Escherichia coli recA, Protein RecA

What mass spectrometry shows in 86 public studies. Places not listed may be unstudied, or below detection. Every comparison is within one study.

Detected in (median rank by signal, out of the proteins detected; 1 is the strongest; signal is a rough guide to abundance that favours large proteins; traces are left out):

- biofilm [no. 200 of 2100 (2 studies, 190 to 210)]
- cultured cells (Escherichia coli with Piromyces finnis) [no. 190 of 1600 (1 study)]
- cultured cells (Escherichia coli with Escherichia virus T7) [no. 260 of 2700 (1 study)]
- adhered cells [no. 200 of 1000 (1 study)]
- cultured cells (Escherichia coli with Escherichia phage hildybeyeler) [no. 310 of 2400 (1 study)]
- cultured cells [no. 270 of 1600 (70 studies, middle half 200 to 360)]
- cultured cells (Escherichia coli with Eggerthella lenta) [no. 250 of 1300 (1 study)]
- SNU-C5 cells (Homo sapiens with Escherichia coli) [no. 5800 of 9100 (1 study)]

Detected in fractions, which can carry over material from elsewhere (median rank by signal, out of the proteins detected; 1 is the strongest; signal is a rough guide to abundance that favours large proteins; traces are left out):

- cultured cells, protein aggregates [no. 96 of 2400 (1 study)]
- culture medium (Escherichia phage lambda with Escherichia coli) [no. 80 of 1500 (1 study)]
- cultured cells, membrane vesicles, gradient fraction 8 [no. 140 of 2000 (1 study)]
- cultured cells, membrane vesicles [no. 130 of 1500 (1 study)]
- cultured cells, Tris/SDS-soluble fraction [no. 86 of 650 (1 study)]
- cultured cells, membrane vesicles, gradient fraction 10 [no. 120 of 1100 (1 study)]
- cultured cells, membrane vesicles, gradient fraction 7 [no. 180 of 2000 (1 study)]
- cultured cells, membrane vesicles, gradient fraction 11 [no. 190 of 1900 (1 study)]
- cultured cells, membrane vesicles, gradient fraction 6 [no. 210 of 2000 (1 study)]
- cultured cells, membranes [no. 200 of 1600 (2 studies, 180 to 230)]
- cultured cells, soluble high molecular weight fraction [no. 220 of 1800 (1 study)]
- colony biofilm, outer membrane and extracellular matrix [no. 130 of 610 (1 study)]
- cultured cells, membrane vesicles, gradient fraction 3 [no. 210 of 1600 (1 study)]
- cultured cells, membrane vesicles, gradient fraction 5 [no. 250 of 2000 (1 study)]
- cultured cells, Tris/Triton X-100-soluble fraction [no. 170 of 820 (1 study)]
- cultured cells, 20S particles [no. 200 of 1100 (1 study)]
- cultured cells, membrane vesicles, gradient fraction 4 [no. 270 of 2000 (1 study)]
- cultured cells, 40S particles [no. 210 of 1000 (1 study)]
- cultured cells, insoluble fraction [no. 270 of 1500 (4 studies, 81 to 460)]
- cultured cells, 30S ribosomal particles [no. 220 of 1000 (1 study)]
- cultured cells, 50S ribosomal particles [no. 220 of 860 (1 study)]
- cultured cells, inclusion bodies [no. 270 of 1100 (1 study)]
- cultured cells, extracellular vesicles [no. 220 of 750 (1 study)]
- cultured cells, soluble fraction [no. 410 of 2100 (1 study)]

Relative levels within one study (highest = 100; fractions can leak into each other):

- fractions of cultured cells: Tris/SDS-soluble fraction 100, Tris/Triton X-100-soluble fraction 60, Tris-soluble fraction 14

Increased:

- fur ryhB double deletion vs wild type, aerobic growth [uropathogenic Escherichia coli CFT073 cells grown in MOPS glucose minimal medium]: 2.2-fold (n=3)
- hfq deletion vs wild type [Escherichia coli K-12 MG1655 cells grown in Gutnick minimal medium and nitrogen-starved for 24 h]: 1.8-fold (n=3)
- nitroxoline-resistant mutant M7 vs wild type [Escherichia coli ATCC 25922 grown to early stationary phase in Mueller-Hinton broth]: 2.3-fold (n=4)
- ciprofloxacin vs untreated [Escherichia coli M6 mutant cells]: 2.3-fold (n=4)
- corramycin (0.125x MIC) vs DMSO [Escherichia coli ATCC 25922 cells grown in LB to early stationary phase]: 7.5-fold (n=4)
- glucose plus casamino acids vs glucose only, strain LY177 [Escherichia coli cells grown in M9 minimal medium]: 2.2-fold (n=3)
- EPEC-1 TirAA infection (2 h) vs uninfected [human SNU-C5 colorectal cancer cells]: 37-fold (n=2)

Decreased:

- recA deletion vs wild type, both treated with ciprofloxacin [Escherichia coli clinical isolate FI10 cultures in LB medium]: 100-fold (n=6)
- evolved K4Me1 vs K4e parental strain [engineered formatotrophic Escherichia coli K4 strains]: 1.5-fold (n=3)
- strain LY177 vs strain BW25113, both in glucose [Escherichia coli cells grown in M9 minimal medium]: 12-fold (n=3)

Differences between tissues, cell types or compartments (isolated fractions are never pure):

- Tris/Triton X-100-soluble fraction vs Tris-soluble fraction [Escherichia coli K-12 MG1655 cells grown in LB to early stationary phase]: 6.3-fold higher (n=3)
- Tris/SDS-soluble fraction vs Tris-soluble fraction [Escherichia coli K-12 MG1655 cells grown in LB to early stationary phase]: 7.1-fold higher (n=3)
- outer membrane vesicles vs parent whole bacteria [Escherichia coli cultured cells]: 26-fold higher (n=3)